# At1g54220, Dihydrolipoyllysine-residue acetyltransferase component 3 of pyruvate dehydrogenase complex, mitochondrial, Arabidopsis thaliana [Q5M729]

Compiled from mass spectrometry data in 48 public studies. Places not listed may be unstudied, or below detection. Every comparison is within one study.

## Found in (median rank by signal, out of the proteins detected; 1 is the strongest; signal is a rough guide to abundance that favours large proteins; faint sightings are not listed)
  cultured cells	rank 1100 of 5100 (2 studies, 530 to 1700)
  shoot	rank 1400 of 5200 (4 studies, 1200 to 2100)
  root	rank 1600 of 6600 (5 studies, 1100 to 2500)
  cell suspension culture	rank 1400 of 4800 (1 study)
  leaf epidermis	rank 1300 of 3700 (1 study)
  leaf	rank 1300 of 3000 (9 studies, middle half 1100 to 1800)
  seedling	rank 1500 of 4000 (17 studies, middle half 1300 to 1800)
  leaf epidermis (Arabidopsis thaliana with Fusarium graminearum)	rank 1600 of 3600 (1 study)
  rosette	rank 1800 of 4600 (2 studies, 1400 to 2200)
  seed	rank 2300 of 7800 (1 study)
  whole plant	rank 1800 of 4600 (5 studies, 1500 to 2000)
  seedling (Arabidopsis thaliana with Actinacidiphila cocklensis)	rank 1400 of 2400 (1 study)
  seedling (Arabidopsis thaliana with Actinacidiphila bryophytorum)	rank 1500 of 2400 (1 study)
  mature pollen	rank 2200 of 3700 (1 study)

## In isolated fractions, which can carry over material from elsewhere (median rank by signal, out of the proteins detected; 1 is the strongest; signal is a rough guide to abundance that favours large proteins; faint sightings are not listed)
  cultured cells, clathrin-coated vesicles	rank 220 of 3400 (1 study)
  chloroplasts	rank 980 of 3700 (1 study)

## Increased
  cold (5 °C, 7 days) at low light vs 20 °C at standard light, both with dexamethasone — leaves of hydroponically grown Arabidopsis thaliana plants carrying dexamethasone-inducible Agrobacterium ipt (DEX:IPT) — 3.1×

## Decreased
  imbibed (48 h) vs freshly harvested seeds, polysomal fraction — seeds of Arabidopsis thaliana accession Col-0 — 3.5× (n=3)

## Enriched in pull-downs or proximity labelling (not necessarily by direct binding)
  MTF BirA mitochondrial pull-down vs wild-type control pull-down — streptavidin pull-downs of mitochondria from Arabidopsis thaliana root cell cultures — 2.5× (n=3)
  mRACE pull-down of MTF-labelled mitochondria vs wild-type negative control, root cultures — mRACE affinity purifications from Arabidopsis thaliana root cultures — 2.4× (n=3)
  Turbo-FMT pull-down vs Turbo-YFP pull-down — streptavidin pull-downs of biotinylated proteins from Arabidopsis thaliana seedlings — quantified only in Turbo-FMT (n=2)